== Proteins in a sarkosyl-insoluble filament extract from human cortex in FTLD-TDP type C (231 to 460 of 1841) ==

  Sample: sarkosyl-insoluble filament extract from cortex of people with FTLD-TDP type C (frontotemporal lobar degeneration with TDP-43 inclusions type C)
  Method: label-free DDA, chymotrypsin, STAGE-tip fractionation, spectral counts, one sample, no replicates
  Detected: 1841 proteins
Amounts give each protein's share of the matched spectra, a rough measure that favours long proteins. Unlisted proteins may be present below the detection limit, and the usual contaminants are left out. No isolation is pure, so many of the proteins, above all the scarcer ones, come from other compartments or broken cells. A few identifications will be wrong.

rank	gene	abundance (%)
231	IQSEC1	0.097
232	PDHB	0.097
233	LETMD1	0.097
234	EPB41L3	0.097
235	SYN2	0.095
236	GLUL	0.095
237	CLDN11	0.095
238	NEFH	0.095
239	LDHA	0.095
240	PFKL	0.095
241	PEBP1	0.092
242	RTN1	0.092
243	ACOX3	0.092
244	SUGP2	0.092
245	EIF4A1	0.092
246	PPIA	0.092
247	HAPLN2	0.092
248	CNDP2	0.092
249	UBA1	0.092
250	EEF1A2	0.09
251	TSPO	0.09
252	ATP1B1	0.09
253	SIRT2	0.09
254	NCAM1	0.09
255	PRNP	0.09
256	RBMX	0.087
257	RAPGEF4	0.087
258	MTCH1	0.087
259	CS	0.087
260	LLGL1	0.087
261	TLN1	0.087
262	NUDT12	0.087
263	ACSF2	0.085
264	ACAD11	0.085
265	DLGAP1	0.085
266	SHANK3	0.085
267	SERPINA3	0.085
268	SNRNP200	0.085
269	SLC32A1	0.082
270	WDR47	0.082
271	AMACR	0.082
272	RPL3	0.082
273	OGT	0.082
274	ARF4	0.082
275	AGK	0.08
276	NAPB	0.08
277	RPL10A	0.08
278	CTSD	0.08
279	ABCD3	0.08
280	SLC25A1	0.08
281	SNCA	0.08
282	BLVRB	0.08
283	NDUFS1	0.077
284	MT-ND4	0.077
285	MYADM	0.077
286	VWA8	0.077
287	KBTBD11	0.077
288	ANKFY1	0.077
289	CDC42BPB	0.077
290	MYEF2	0.077
291	SLC25A22	0.077
292	G6PD	0.077
293	ACSF3	0.077
294	MAPRE2	0.075
295	SYNJ1	0.075
296	GPSM1	0.075
297	PRPF8	0.075
298	AK4	0.075
299	RALY	0.075
300	ADAP1	0.075
301	NDUFA10	0.075
302	WIPI2	0.075
303	NAMPT	0.075
304	ATP6V1A	0.072
305	PTBP1	0.072
306	VIM	0.072
307	TMEM97	0.072
308	AKR1B1	0.072
309	DNAJC6	0.07
310	NCDN	0.07
311	FBXO41	0.07
312	FN1	0.07
313	PRDX1	0.07
314	ATP5PO	0.07
315	ELAVL3	0.07
316	SLC1A2	0.07
317	RBM4	0.07
318	EPM2AIP1	0.07
319	ARPC1A	0.067
320	KIF5B	0.067
321	TANC2	0.067
322	PFN1	0.067
323	GNA11	0.067
324	ERC1	0.067
325	FBLL1	0.067
326	ATAD3A	0.067
327	PSD3	0.067
328	YWHAH	0.067
329	TKT	0.067
330	NOP58	0.065
331	RAP1B	0.065
332	NIPSNAP1	0.065
333	PHYHIP	0.065
334	BSN	0.065
335	ALB	0.065
336	MINK1	0.065
337	TCERG1	0.065
338	UQCRC1	0.065
339	CA2	0.065
340	RAB35	0.065
341	CYB5R3	0.065
342	DMXL2	0.065
343	ZNF326	0.065
344	ATIC	0.065
345	RPS4X	0.062
346	CNRIP1	0.062
347	PTPRS	0.062
348	ARPC2	0.062
349	PDPR	0.062
350	PARP1	0.062
351	PURA	0.062
352	AQP4	0.062
353	IDH3G	0.062
354	SLC17A7	0.062
355	CRMP1	0.062
356	HSPA9	0.062
357	PSMD3	0.062
358	MSN	0.062
359	ALDH2	0.06
360	GDAP1L1	0.06
361	MT-ND2	0.06
362	H2BC5	0.06
363	ADARB1	0.06
364	LDHB	0.06
365	RPL5	0.06
366	MPC2	0.06
367	SLC1A3	0.06
368	ANXA11	0.06
369	PRKCA	0.06
370	LYPLAL1	0.057
371	ACOT2	0.057
372	ALDH5A1	0.057
373	BRSK1	0.057
374	FLOT2	0.057
375	ALDH18A1	0.057
376	ATP6V1B2	0.057
377	CPEB3	0.057
378	GNAI2	0.057
379	PRAF2	0.057
380	PCBP2	0.057
381	RBFOX1	0.057
382	TSFM	0.057
383	PDXK	0.057
384	MVP	0.057
385	MYO1D	0.057
386	RPL13A	0.057
387	RAB5C	0.055
388	ZNF638	0.055
389	CLIC4	0.055
390	PRKACB	0.055
391	OTUB1	0.055
392	C4B	0.055
393	SFXN1	0.055
394	RPL7	0.055
395	TAOK2	0.055
396	UNC13A	0.055
397	MT-CO1	0.055
398	TUBA4A	0.055
399	GNAZ	0.055
400	TUBB4B	0.055
401	SLC12A5	0.055
402	ENO1	0.055
403	HSPA8	0.055
404	PPP2R2A	0.055
405	THNSL1	0.055
406	STRIP1	0.055
407	DGLUCY	0.055
408	CRYM	0.055
409	NCKIPSD	0.055
410	FBL	0.055
411	ARHGAP1	0.055
412	AFG3L2	0.052
413	WASHC5	0.052
414	REEP2	0.052
415	ATP8A1	0.052
416	ATP6V0C	0.052
417	MYO6	0.052
418	TRIO	0.052
419	TIMM44	0.052
420	RALYL	0.052
421	CYLD	0.052
422	NDUFB6	0.052
423	ABAT	0.052
424	HSD17B10	0.052
425	LMNA	0.052
426	ATP2B1	0.052
427	ACTR1A	0.052
428	CMAS	0.052
429	ATG2B	0.052
430	CNTN1	0.052
431	CSDE1	0.052
432	THY1	0.052
433	NKIRAS1	0.05
434	MT-CO3	0.05
435	CDK5	0.05
436	CCT7	0.05
437	PPOX	0.05
438	SCRN1	0.05
439	XPO1	0.05
440	CAP1	0.05
441	KRAS	0.05
442	DPYSL5	0.05
443	ATP1A1	0.05
444	ACAT1	0.05
445	PRDX5	0.05
446	NCL	0.05
447	PCBP1	0.05
448	CACYBP	0.05
449	RO60	0.05
450	MARCHF5	0.05
451	SDHA	0.05
452	SEPTIN5	0.05
453	MYO1C	0.05
454	ARHGDIA	0.047
455	DLAT	0.047
456	CDC42	0.047
457	PTGES3	0.047
458	HBA1	0.047
459	ARF1	0.047
460	COPA	0.047